# CHR17 – ISWI chromatin-remodeling complex ATPase CHR17 in Arabidopsis thaliana

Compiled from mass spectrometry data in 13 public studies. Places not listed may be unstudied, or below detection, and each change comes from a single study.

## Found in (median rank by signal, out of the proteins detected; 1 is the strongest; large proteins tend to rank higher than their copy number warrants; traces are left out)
  cell suspension culture: rank 1700 of 4800 (1 study)
  mature pollen: rank 1500 of 3700 (1 study)
  cultured cells: rank 1800 of 3500 (1 study)
  whole plant: rank 4000 of 8500 (2 studies, 1700 to 6400)
  root: rank 3500 of 6200 (2 studies, 2700 to 4300)

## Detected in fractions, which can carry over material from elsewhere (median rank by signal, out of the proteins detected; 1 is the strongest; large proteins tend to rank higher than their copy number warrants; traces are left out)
  inflorescence, nuclei-enriched extract: rank 180 of 3200 (1 study)

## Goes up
  phosphate vs phosphate-starved [Arabidopsis thaliana suspension cell cultures]: 1.6× (n=4)

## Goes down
  nitrogen starvation vs control with nitrogen [Arabidopsis thaliana Col-0 plants]: 2.5× (n=4)
  nitrogen starvation vs control with nitrogen, in atg5 knockout [Arabidopsis thaliana plants]: 3.1× (n=4)
  nitrogen starvation vs control with nitrogen, in atg7 knockout [Arabidopsis thaliana plants]: 5.1× (n=4)
  nitrogen starvation vs control with nitrogen, in atg8 nine-gene mutant [Arabidopsis thaliana plants]: 2.6× (n=4)

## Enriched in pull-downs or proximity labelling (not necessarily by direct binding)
  FUL-GFP pull-down vs control anti-GFP IP without FUL-GFP [anti-GFP immunoprecipitates from nuclei of inflorescence meristems of Arabidopsis thaliana 35S:AP1-GR ap1 cal plants]: quantified only in IM FUL-GFP IP (n=2)
  TRB1-GFP pull-down vs EDS1-GFP background control [anti-GFP pull-downs from nuclei-enriched extracts of leaves of transgenic Arabidopsis thaliana plants]: 4× (n=3)
  TRB3-GFP pull-down vs EDS1-GFP background control [anti-GFP pull-downs from nuclei-enriched extracts of leaves of transgenic Arabidopsis thaliana plants]: 4.6× (n=3)
  FUL-GFP pull-down vs control anti-GFP IP without FUL-GFP [anti-GFP immunoprecipitates from nuclei of stage 12-16 pistils of Arabidopsis thaliana]: quantified only in Pistil FUL-GFP IP (n=3)
  PININ-TurboID vs TurboID-YFP control [streptavidin pull-downs from 10-day-old Arabidopsis thaliana seedlings]: quantified only in PININ-TurboID (n=3)
  histone H2B-TurboID pull-down vs nuclear TurboID-YFP control [biotin-labelled streptavidin pull-downs from transgenic Arabidopsis thaliana seedlings expressing nuclear TurboID-YFP]: 3.8× (n=3)
  AP1 pull-down vs YFP alone [GFP-trap pull-downs from nuclei of Arabidopsis thaliana shoot tissue]: 6.6× (n=3)
  CHR4 pull-down vs YFP alone [GFP-trap pull-downs from nuclei of Arabidopsis thaliana shoot tissue]: 7.3× (n=3)